**PC 56:10**

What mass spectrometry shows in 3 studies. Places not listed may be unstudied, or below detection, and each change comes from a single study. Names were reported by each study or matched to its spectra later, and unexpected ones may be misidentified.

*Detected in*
* basal ganglia (Mus musculus); 2 studies
* cerebellum (Mus musculus); 2 studies
* cerebral cortex (Mus musculus); 2 studies
* hippocampus (Mus musculus); 2 studies
* hypothalamus (Mus musculus); 2 studies
* medulla (Mus musculus); 2 studies
* midbrain (Mus musculus); 2 studies
* olfactory bulb (Mus musculus); 2 studies
* thalamus (Mus musculus); 2 studies
* brain (Mus musculus); 1 study
* pons (Mus musculus); 1 study

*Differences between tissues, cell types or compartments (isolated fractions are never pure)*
* cerebellum vs cerebral cortex, in brain regions of 92-week-old wild-type C57BL/6N mice: 2.4x lower (n=16)
* olfactory bulb vs cerebral cortex, in brain regions of 92-week-old wild-type C57BL/6N mice: 1.8x higher (n=15)